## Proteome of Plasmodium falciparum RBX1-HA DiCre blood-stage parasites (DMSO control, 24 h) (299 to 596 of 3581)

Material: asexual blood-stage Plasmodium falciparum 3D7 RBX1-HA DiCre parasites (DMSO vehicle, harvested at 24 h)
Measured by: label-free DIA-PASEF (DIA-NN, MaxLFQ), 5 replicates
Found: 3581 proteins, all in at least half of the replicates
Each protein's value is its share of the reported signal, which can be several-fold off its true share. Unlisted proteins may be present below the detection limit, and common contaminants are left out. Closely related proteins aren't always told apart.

| rank | gene name | protein | amount (%) |
| --- | --- | --- | --- |
| 299 | PF3D7_0105200 | Heptatricopeptide repeat and RAP domain-containing protein, putative | 0.072 |
| 300 | PF3D7_1320600 | Ras-related protein Rab-11A | 0.071 |
| 301 | PF3D7_1366500 | Nucleoside diphosphate kinase | 0.071 |
| 302 | PF3D7_1470900 | Proteasome subunit beta | 0.071 |
| 303 | PF3D7_1144900 | Ras-related protein Rab-6 | 0.071 |
| 304 | PF3D7_0402000 | Plasmodium RESA N-terminal domain-containing protein | 0.071 |
| 305 | PF3D7_0416800 | Small GTP-binding protein sar1 | 0.07 |
| 306 | PF3D7_0519700 | FoP domain-containing protein, putative | 0.07 |
| 307 | PF3D7_1108400 | non-specific serine/threonine protein kinase | 0.069 |
| 308 | PF3D7_0518300 | Proteasome subunit beta | 0.069 |
| 309 | PF3D7_0801000 | Plasmodium RESA N-terminal domain-containing protein | 0.069 |
| 310 | PF3D7_1010600 | Eukaryotic translation initiation factor 2 subunit beta | 0.069 |
| 311 | PF3D7_0810600 | RNA helicase | 0.069 |
| 312 | PF3D7_1311500 | 26S protease regulatory subunit 7, putative | 0.069 |
| 313 | PF3D7_1034900 | methionine--tRNA ligase | 0.068 |
| 314 | PF3D7_1137300 | CLPTM1 domain-containing protein, putative | 0.068 |
| 315 | PF3D7_0918300 | Eukaryotic translation initiation factor 3 subunit F, putative | 0.068 |
| 316 | FKBP35 | Peptidyl-prolyl cis-trans isomerase FKBP35 | 0.067 |
| 317 | PF3D7_0517400 | FACT complex subunit | 0.067 |
| 318 | PF3D7_0320800 | RNA helicase | 0.066 |
| 319 | PF3D7_1318800 | Translocation protein SEC63, putative | 0.066 |
| 320 | PF3D7_1345700 | Isocitrate dehydrogenase [NADP] | 0.065 |
| 321 | PF3D7_1410600 | protein-synthesizing GTPase | 0.065 |
| 322 | PF3D7_1145400 | Dynamin-like protein | 0.065 |
| 323 | PF3D7_1140100 | V-type proton ATPase subunit F | 0.065 |
| 324 | PF3D7_1136300 | Tudor staphylococcal nuclease | 0.065 |
| 325 | PF3D7_0916700 | RNA-binding protein musashi, putative | 0.064 |
| 326 | CAM | Calmodulin | 0.064 |
| 327 | PF3D7_1252100 | Rhoptry neck protein 3 | 0.064 |
| 328 | PF3D7_0211800 | asparagine--tRNA ligase | 0.063 |
| 329 | PF3D7_0929200 | RNA-binding protein, putative | 0.063 |
| 330 | PF3D7_1464700 | V-type proton ATPase subunit | 0.063 |
| 331 | PF3D7_0813400 | Uncharacterized protein | 0.063 |
| 332 | PF3D7_1132200 | T-complex protein 1 subunit alpha | 0.063 |
| 333 | PF3D7_1353900 | Proteasome subunit alpha type | 0.062 |
| 334 | PF3D7_1215300 | 10 kDa chaperonin | 0.062 |
| 335 | PF3D7_1014700 | Prohibitin | 0.061 |
| 336 | GMPS | GMP synthase [glutamine-hydrolyzing] | 0.061 |
| 337 | Pfs16 | Parasitophorous vacuole membrane protein S16 | 0.061 |
| 338 | PF3D7_0419600 | Ran-specific GTPase-activating protein 1, putative | 0.061 |
| 339 | PFE0165w | Cofilin/actin-depolymerizing factor homolog 1 | 0.061 |
| 340 | PF3D7_0220000 | Circumsporozoite protein | 0.061 |
| 341 | PF3D7_0727400 | Proteasome subunit alpha type | 0.06 |
| 342 | PF3D7_0811600 | Uncharacterized protein | 0.06 |
| 343 | PF3D7_0703500 | Erythrocyte membrane-associated antigen | 0.06 |
| 344 | PF3D7_0106300 | P-type Ca(2+) transporter | 0.06 |
| 345 | PF3D7_0821000 | Dynamin N-terminal domain-containing protein | 0.06 |
| 346 | PF3D7_1028400 | Ribosome production factor 2 homolog | 0.06 |
| 347 | PF3D7_0903700 | Tubulin alpha chain | 0.059 |
| 348 | PF3D7_0503800 | 60S ribosomal protein L31 | 0.059 |
| 349 | PF3D7_1205600 | Tetratricopeptide repeat protein, putative | 0.059 |
| 350 | PF3D7_0413600 | 26S protease regulatory subunit 6B, putative | 0.059 |
| 351 | PF3D7_1149400 | Uncharacterized protein | 0.059 |
| 352 | PFC0245c | Protein DOP1 homolog PFC0245c | 0.059 |
| 353 | PF3D7_1012900 | Autophagy-related protein 18 | 0.058 |
| 354 | PF3D7_1248900 | 26S protease regulatory subunit 8, putative | 0.058 |
| 355 | PF3D7_0610800 | transketolase | 0.058 |
| 356 | MAL3P3.6 | T-complex protein 1 subunit eta | 0.058 |
| 357 | PF3D7_1344800 | aspartate carbamoyltransferase | 0.058 |
| 358 | PF3D7_0505800 | Small ubiquitin-related modifier | 0.057 |
| 359 | PF3D7_0605100 | RNA-binding protein, putative | 0.057 |
| 360 | PF3D7_1231100 | Ras-related protein Rab-2 | 0.057 |
| 361 | eIF2alpha | Eukaryotic translation initiation factor 2 subunit 1 | 0.057 |
| 362 | PF3D7_1457000 | Signal peptide peptidase | 0.057 |
| 363 | PF3D7_0716300 | CCAAT-box DNA binding protein subunit B | 0.056 |
| 364 | proRS | Proline--tRNA ligase | 0.056 |
| 365 | FP3 | Falcipain-3 | 0.056 |
| 366 | PF3D7_0302900 | Exportin-1, putative | 0.056 |
| 367 | PF3D7_1135400 | Uncharacterized protein | 0.056 |
| 368 | PF3D7_1417800 | DNA replication licensing factor MCM2 | 0.056 |
| 369 | PF3D7_1105600 | Translocon component PTEX88 | 0.055 |
| 370 | PF3D7_1358700 | YOP1-like protein, putative | 0.055 |
| 371 | PF3D7_1216200 | Glycerol-3-phosphate dehydrogenase [NAD(+)] | 0.055 |
| 372 | PF3D7_1457300 | MA3 domain-containing protein, putative | 0.055 |
| 373 | CK1 | Casein kinase I | 0.055 |
| 374 | PF3D7_1106000 | RuvB-like helicase | 0.054 |
| 375 | PF3D7_1238800 | Acyl-CoA synthetase | 0.054 |
| 376 | PF3D7_1333000 | 20 kDa chaperonin | 0.054 |
| 377 | PF3D7_0717700 | serine--tRNA ligase | 0.053 |
| 378 | PF3D7_0601200 | Pfmc-2TM Maurer's cleft two transmembrane protein | 0.053 |
| 379 | PF3D7_0819900 | U6 snRNA-associated Sm-like protein LSm3, putative | 0.053 |
| 380 | PF3D7_1022400 | Serine/arginine-rich splicing factor 4 | 0.053 |
| 381 | PF3D7_0719600 | 60S ribosomal protein L11a, putative | 0.053 |
| 382 | PF3D7_0612100 | Eukaryotic translation initiation factor 3 subunit L | 0.053 |
| 383 | PF3D7_0501600 | Rhoptry-associated protein 2 | 0.053 |
| 384 | PF3D7_1015800 | Ribonucleoside-diphosphate reductase small chain, putative | 0.053 |
| 385 | PF3D7_1328100 | Proteasome subunit beta | 0.053 |
| 386 | PF3D7_1211400 | Heat shock protein DNAJ homologue Pfj4 | 0.052 |
| 387 | PF3D7_1036900 | Uncharacterized protein | 0.052 |
| 388 | PF3D7_1426100 | Nascent polypeptide-associated complex subunit beta | 0.052 |
| 389 | PF3D7_0802000 | Glutamate dehydrogenase, putative | 0.052 |
| 390 | PF3D7_0713700 | Transmembrane protein | 0.052 |
| 391 | PF3D7_1353800 | Proteasome subunit alpha type | 0.052 |
| 392 | PF3D7_0812400 | Importin subunit alpha | 0.052 |
| 393 | PF3D7_0205900 | 26S proteasome regulatory subunit RPN1, putative | 0.051 |
| 394 | PF3D7_0501000 | Uncharacterized protein | 0.051 |
| 395 | PF3D7_1464600 | Serine/threonine protein phosphatase UIS2, putative | 0.051 |
| 396 | PF3D7_0731600 | Acyl-CoA synthetase | 0.051 |
| 397 | PF3D7_0912400 | Alkaline phosphatase, putative | 0.051 |
| 398 | SEY1 | Protein SEY1 homolog | 0.051 |
| 399 | PF3D7_1462300 | GTP-binding protein, putative | 0.051 |
| 400 | PF3D7_0907700 | Proteasome activator 28 subunit beta, putative | 0.051 |
| 401 | PF3D7_0220200 | Uncharacterized protein | 0.051 |
| 402 | PF3D7_1107300 | Polyadenylate-binding protein-interacting protein 1, putative | 0.05 |
| 403 | PF3D7_1123500 | Golgi protein 2 | 0.05 |
| 404 | SERA5 | Serine-repeat antigen protein 5 | 0.05 |
| 405 | PF3D7_1454700 | 6-phosphogluconate dehydrogenase, decarboxylating | 0.05 |
| 406 | PF3D7_1409800 | CUGBP Elav-like family member 2, putative | 0.049 |
| 407 | PF3D7_0807500 | Proteasome subunit alpha type-6, putative | 0.049 |
| 408 | PF3D7_1410000 | ER membrane protein complex subunit 2 | 0.049 |
| 409 | PF3D7_1417500 | H/ACA ribonucleoprotein complex subunit 4, putative | 0.049 |
| 410 | PF3D7_0830500 | Sporozoite and liver stage tryptophan-rich protein, putative | 0.049 |
| 411 | PFE1445c | T-cell immunomodulatory protein homolog | 0.049 |
| 412 | PF3D7_1236100 | Clustered-asparagine-rich protein | 0.049 |
| 413 | PF3D7_1113400 | Ubiquitin domain-containing protein DSK2, putative | 0.049 |
| 414 | PF3D7_0604500 | GYF domain-containing protein | 0.049 |
| 415 | PF14_0175 | Protein PF3D7_1417600 | 0.049 |
| 416 | PF3D7_1441400 | FACT complex subunit SSRP1 | 0.049 |
| 417 | PF3D7_1459400 | Uncharacterized protein | 0.049 |
| 418 | CBP1 | CX3CL1-binding protein 1 | 0.048 |
| 419 | PF3D7_1459800 | Bax inhibitor 1, putative | 0.048 |
| 420 | PF3D7_0934500 | V-type proton ATPase subunit E, putative | 0.048 |
| 421 | PF3D7_0920800 | Inosine-5'-monophosphate dehydrogenase | 0.047 |
| 422 | PF3D7_0919400 | Protein disulfide isomerase | 0.047 |
| 423 | PF3D7_1451800 | Sortilin | 0.047 |
| 424 | PF3D7_1021900 | PHAX domain-containing protein, putative | 0.047 |
| 425 | PF3D7_0607000 | Eukaryotic translation initiation factor 5B | 0.047 |
| 426 | PF3D7_1468100 | Kelch domain-containing protein, putative | 0.047 |
| 427 | PF3D7_1349200 | glutamate--tRNA ligase | 0.047 |
| 428 | PF3D7_0819600 | Ubiquitin-like domain-containing protein | 0.047 |
| 429 | PF3D7_1013300 | Uncharacterized protein | 0.047 |
| 430 | PF3D7_1110400 | RNA-binding protein, putative | 0.047 |
| 431 | PF3D7_1242800 | Rab GDP dissociation inhibitor | 0.046 |
| 432 | PF3D7_0707400 | AAA family ATPase, putative | 0.046 |
| 433 | PF3D7_1423700 | NTF2 domain-containing protein | 0.046 |
| 434 | PF3D7_1306400 | 26S protease regulatory subunit 10B, putative | 0.046 |
| 435 | PF3D7_0811200 | ER membrane protein complex subunit 1 | 0.046 |
| 436 | PF3D7_1427300 | t-SNARE coiled-coil homology domain-containing protein | 0.045 |
| 437 | PF3D7_1129200 | 26S proteasome regulatory subunit RPN7, putative | 0.045 |
| 438 | PF3D7_1466400 | AP2 domain transcription factor AP2-EXP | 0.045 |
| 439 | PF3D7_1438100 | Translocation protein SEC62 | 0.045 |
| 440 | PF3D7_1116500 | Folate transporter 2 | 0.045 |
| 441 | VIT | Vacuolar iron transporter | 0.044 |
| 442 | PF3D7_0512700 | orotate phosphoribosyltransferase | 0.044 |
| 443 | PF3D7_0931100 | Nucleolar protein Nop52, putative | 0.044 |
| 444 | PF3D7_1306200 | Alpha/beta hydrolase | 0.044 |
| 445 | PF3D7_1410700 | Uncharacterized protein | 0.044 |
| 446 | PF3D7_1474800 | Proteasome subunit alpha type-1, putative | 0.044 |
| 447 | PF3D7_0919100 | DnaJ protein, putative | 0.044 |
| 448 | PF3D7_1011400 | Proteasome subunit beta | 0.043 |
| 449 | PF3D7_1332900 | isoleucine--tRNA ligase | 0.043 |
| 450 | PF3D7_1419200 | Thioredoxin-like protein, putative | 0.043 |
| 451 | PF3D7_1002900 | Uncharacterized protein | 0.043 |
| 452 | PF3D7_1126900 | Sm protein F | 0.043 |
| 453 | PF3D7_0811400 | Non-canonical E2 ubiquitin-conjugating enzyme C-terminal domain-containing protein | 0.043 |
| 454 | PF3D7_0306300 | Glutaredoxin-1 | 0.043 |
| 455 | PF3D7_1312900 | Eukaryotic translation initation factor 4 gamma | 0.043 |
| 456 | PF3D7_1008400 | 26S proteasome regulatory subunit 4 homolog | 0.043 |
| 457 | PF3D7_1362200 | RuvB-like helicase | 0.043 |
| 458 | PF3D7_1002100 | EMP1-trafficking protein | 0.043 |
| 459 | PF3D7_0904800 | Replication protein A1, small | 0.043 |
| 460 | PF3D7_1238100 | Calcyclin-binding protein | 0.043 |
| 461 | PF3D7_1445700 | Uncharacterized protein | 0.043 |
| 462 | PF3D7_0806800 | V-type proton ATPase subunit a, putative | 0.042 |
| 463 | PF3D7_0418200 | Eukaryotic translation initiation factor 3 subunit M | 0.042 |
| 464 | PF3D7_1425900 | Protein HGH1 N-terminal domain-containing protein | 0.042 |
| 465 | PF3D7_1104200 | Chromatin remodeling protein | 0.042 |
| 466 | PF3D7_0532400 | Lysine-rich membrane-associated PHISTb protein | 0.042 |
| 467 | PF3D7_1010700 | Dolichyl-phosphate-mannose--protein mannosyltransferase, putative | 0.042 |
| 468 | PF3D7_0703900 | Uncharacterized protein | 0.042 |
| 469 | PF3D7_1125500 | Small nuclear ribonucleoprotein Sm D1 | 0.042 |
| 470 | PF3D7_1466300 | 26S proteasome regulatory subunit RPN2, putative | 0.042 |
| 471 | PF3D7_1123400 | Translation elongation factor EF-1, subunit alpha, putative | 0.041 |
| 472 | PF3D7_1334500 | MSP7-like protein | 0.041 |
| 473 | PF3D7_1226900 | Parasitophorous vacuolar protein 2 | 0.041 |
| 474 | PF3D7_0501500 | Rhoptry-associated protein 3 | 0.041 |
| 475 | PF3D7_0617000 | Mitochondrial import receptor subunit TOM40, putative | 0.041 |
| 476 | PF3D7_1447900 | Multidrug resistance protein 2 | 0.041 |
| 477 | PF3D7_1103700 | Casein kinase II subunit beta | 0.041 |
| 478 | Q8IL48 |  | 0.041 |
| 479 | PF3D7_1317100 | DNA helicase | 0.041 |
| 480 | PF3D7_1126000 | threonine--tRNA ligase | 0.041 |
| 481 | PF3D7_1333400 | AMMECR1 domain-containing protein | 0.04 |
| 482 | PF3D7_1308200 | carbamoyl-phosphate synthase (ammonia) | 0.04 |
| 483 | PF3D7_1220900 | Heterochromatin protein 1 | 0.04 |
| 484 | PF3D7_1353100 | Uncharacterized protein | 0.04 |
| 485 | PF3D7_0523100 | Mitochondrial-processing peptidase subunit alpha, putative | 0.04 |
| 486 | PF3D7_1127000 | Protein phosphatase, putative | 0.04 |
| 487 | PF3D7_1323600 | Uncharacterized protein | 0.04 |
| 488 | PF3D7_0731300 | Plasmodium RESA N-terminal domain-containing protein | 0.04 |
| 489 | PF3D7_1138500 | protein-serine/threonine phosphatase | 0.04 |
| 490 | PF3D7_0933600 | Mitochondrial-processing peptidase subunit beta, putative | 0.04 |
| 491 | PF3D7_1224000 | GTP cyclohydrolase 1 | 0.04 |
| 492 | PF3D7_1414000 | 26S proteasome regulatory subunit RPN13, putative | 0.04 |
| 493 | PF3D7_1225800 | E1 ubiquitin-activating enzyme | 0.04 |
| 494 | PF3D7_1251500 | ATP-dependent RNA helicase DRS1, putative | 0.039 |
| 495 | PF3D7_0103200 | Nucleoside transporter 4 | 0.039 |
| 496 | PF3D7_1354400 | V-type proton ATPase 21 kDa proteolipid subunit, putative | 0.039 |
| 497 | PF3D7_1353200 | Membrane associated histidine-rich protein 2 | 0.039 |
| 498 | PF3D7_0922100 | Ubiquitin-like protein, putative | 0.039 |
| 499 | PF3D7_0210900 | Uncharacterized protein | 0.039 |
| 500 | PF3D7_1406200 | Transcription elongation factor SPT6, putative | 0.039 |
| 501 | PF3D7_0318100 | Stomatin-like protein, putative | 0.039 |
| 502 | PF3D7_0110700 | Chromatin assembly factor 1 protein WD40 domain, putative | 0.039 |
| 503 | PF92 | Merozoite surface protein P92 | 0.039 |
| 504 | Q8I3A2 |  | 0.039 |
| 505 | PF3D7_1119000 | Acyl-CoA-binding protein, putative | 0.039 |
| 506 | PF3D7_0803700 | Tubulin gamma chain | 0.039 |
| 507 | PF3D7_0807900 | tyrosine--tRNA ligase | 0.038 |
| 508 | PF3D7_0102900 | aspartate--tRNA ligase | 0.038 |
| 509 | PF3D7_1208300 | Acyl carrier protein, mitochondrial, putative | 0.038 |
| 510 | PF3D7_0922600 | Glutamine synthetase, putative | 0.038 |
| 511 | PF3D7_0810000 | Acyl-CoA binding protein, putative | 0.038 |
| 512 | PF3D7_0921900 | Uncharacterized protein | 0.038 |
| 513 | PF3D7_0108300 | Uncharacterized protein | 0.038 |
| 514 | PF3D7_0624600 | SNF2 helicase, putative | 0.038 |
| 515 | PF3D7_0405600 | TMEM33 domain-containing protein, putative | 0.038 |
| 516 | PF3D7_0931800 | Proteasome subunit beta type-6, putative | 0.038 |
| 517 | PF3D7_1128100 | Prefoldin subunit 5, putative | 0.037 |
| 518 | PF3D7_0219400.1 | Ribosome associated membrane protein RAMP4, putative | 0.037 |
| 519 | PF3D7_0309500 | asparagine synthase (glutamine-hydrolyzing) | 0.037 |
| 520 | PF3D7_0923000 | DNA-directed RNA polymerase II subunit RPB3, putative | 0.037 |
| 521 | PF3D7_0821400 | Uncharacterized protein | 0.037 |
| 522 | PF3D7_0605900 | Elongation of fatty acids protein | 0.037 |
| 523 | PF3D7_0705400 | DNA helicase | 0.037 |
| 524 | PF3D7_1223100 | cAMP-dependent protein kinase regulatory subunit | 0.037 |
| 525 | PF3D7_1343700 | Kelch protein K13 | 0.036 |
| 526 | PF3D7_1348400 | Uncharacterized protein | 0.036 |
| 527 | PF3D7_0909800 | Small nuclear ribonucleoprotein Sm D3 | 0.036 |
| 528 | PF3D7_1312700 | Uncharacterized protein | 0.036 |
| 529 | PF3D7_1008800 | Nucleolar protein 5, putative | 0.036 |
| 530 | PF3D7_0317000 | Proteasome subunit alpha type-3, putative | 0.036 |
| 531 | PF3D7_0213100 | Protein SIS1 | 0.036 |
| 532 | PF3D7_0527000 | DNA replication licensing factor MCM3 | 0.036 |
| 533 | PF3D7_1025300 | Aspartyl protease | 0.035 |
| 534 | PF3D7_1015200.2 | cysteine--tRNA ligase | 0.035 |
| 535 | PFF0160c | Dihydroorotate dehydrogenase (quinone), mitochondrial | 0.035 |
| 536 | PF3D7_1018200 | Serine/threonine-protein phosphatase | 0.035 |
| 537 | NCR1 | Niemann-Pick type C1-related protein | 0.035 |
| 538 | PF3D7_1360900.1 | RNA-binding protein, putative | 0.035 |
| 539 | PF3D7_0405400 | Pre-mRNA-processing-splicing factor 8, putative | 0.035 |
| 540 | PF3D7_0219600 | Replication factor C subunit 1 | 0.035 |
| 541 | PF3D7_1234800 | Splicing factor 3B subunit 3, putative | 0.035 |
| 542 | PF3D7_0706500 | Uncharacterized protein | 0.035 |
| 543 | PF3D7_0817500 | Histidine triad nucleotide-binding protein 1 | 0.034 |
| 544 | PF3D7_0816600 | Chaperone protein ClpB1 | 0.034 |
| 545 | PF3D7_1243600 | Translation initiation factor SUI1, putative | 0.034 |
| 546 | PF3D7_0111500 | UMP-CMP kinase, putative | 0.034 |
| 547 | PF3D7_0402100 | Plasmodium RESA N-terminal domain-containing protein | 0.034 |
| 548 | PF3D7_0106100 | V-type proton ATPase subunit C | 0.034 |
| 549 | PF3D7_0213700 | Protein FAM136A | 0.034 |
| 550 | PF3D7_0823900 | Dicarboxylate/tricarboxylate carrier | 0.034 |
| 551 | PF3D7_0513600 | Deoxyribodipyrimidine photo-lyase | 0.034 |
| 552 | PF3D7_1216900 | DNA-binding chaperone, putative | 0.034 |
| 553 | PF3D7_1434600 | Methionine aminopeptidase 2 | 0.034 |
| 554 | PF3D7_0807600 | Uncharacterized protein | 0.033 |
| 555 | PF3D7_1119300 | Splicing factor U2AF small subunit, putative | 0.033 |
| 556 | MAL13P1.336 | Uncharacterized protein MAL13P1.336 | 0.033 |
| 557 | PF3D7_1401200 | Lipoprotein | 0.033 |
| 558 | PF3D7_1026000 | Uncharacterized protein | 0.033 |
| 559 | PF3D7_1001200 | Acyl-CoA-binding domain-containing protein 6 | 0.033 |
| 560 | PF3D7_1149200 | Ring-infected erythrocyte surface antigen | 0.033 |
| 561 | PF3D7_0622800 | leucine--tRNA ligase | 0.033 |
| 562 | PF3D7_0212300 | Eukaryotic peptide chain release factor subunit 1 | 0.033 |
| 563 | PF3D7_1336800 | Nuclear migration protein nudC | 0.033 |
| 564 | PF3D7_1443900 | Heat shock protein 90, putative | 0.033 |
| 565 | PF3D7_1218500 | Dynamin-like protein, putative | 0.032 |
| 566 | PF3D7_1420400 | glycine--tRNA ligase | 0.032 |
| 567 | RPL37A | Large ribosomal subunit protein eL43 | 0.032 |
| 568 | PF3D7_0706000 | Importin-7, putative | 0.032 |
| 569 | PF3D7_1314500 | Transmembrane emp24 domain-containing protein, putative | 0.032 |
| 570 | PF3D7_0815200 | Importin subunit beta, putative | 0.032 |
| 571 | PF3D7_0912900 | 26S proteasome regulatory subunit RPN8, putative | 0.032 |
| 572 | PF3D7_0524400 | Ribosome-interacting GTPase 1, putative | 0.032 |
| 573 | PF3D7_1249100 | THUMP domain-containing protein | 0.032 |
| 574 | PF3D7_0407200 | peptidyl-tRNA hydrolase | 0.032 |
| 575 | PF3D7_0709700 | Prodrug activation and resistance esterase | 0.032 |
| 576 | PF3D7_0208800 | ER membrane protein complex subunit 10 | 0.032 |
| 577 | PF3D7_0621900 | Signal recognition particle subunit SRP68 | 0.032 |
| 578 | PF3D7_0627700 | Transportin | 0.032 |
| 579 | PF3D7_1368200 | ABC transporter E family member 1, putative | 0.032 |
| 580 | PF3D7_1128200 | Multiprotein-bridging factor 1, putative | 0.032 |
| 581 | PF3D7_1203900 | Ubiquitin-conjugating enzyme E2 | 0.032 |
| 582 | PF3D7_1364800 | DNA-directed RNA polymerases I, II, and III subunit RPABC1, putative | 0.031 |
| 583 | PF3D7_0422500 | Pre-mRNA-splicing helicase BRR2, putative | 0.031 |
| 584 | PF3D7_1230000 | TBC domain-containing protein, putative | 0.031 |
| 585 | PF3D7_0413700 | Lysine decarboxylase-like protein, putative | 0.031 |
| 586 | PF3D7_1461900 | valine--tRNA ligase | 0.031 |
| 587 | PF3D7_0411200 | PP-loop family protein, putative | 0.031 |
| 588 | PF3D7_1209200 | U6 snRNA-associated Sm-like protein LSm7, putative | 0.031 |
| 589 | PF3D7_1317400 | Zinc finger protein, putative | 0.031 |
| 590 | PF3D7_0606700 | Coatomer alpha subunit, putative | 0.031 |
| 591 | PF3D7_1007700 | AP2 domain transcription factor AP2-I | 0.031 |
| 592 | PF3D7_1328300 | Uncharacterized protein | 0.031 |
| 593 | PF3D7_0807800 | 26S proteasome regulatory subunit RPN10, putative | 0.03 |
| 594 | PF3D7_0112200 | Multidrug resistance-associated protein 1 | 0.03 |
| 595 | PF3D7_0107000.1 | Centrin-1 | 0.03 |
| 596 | PF3D7_1405600 | Ribonucleoside-diphosphate reductase small chain, putative | 0.03 |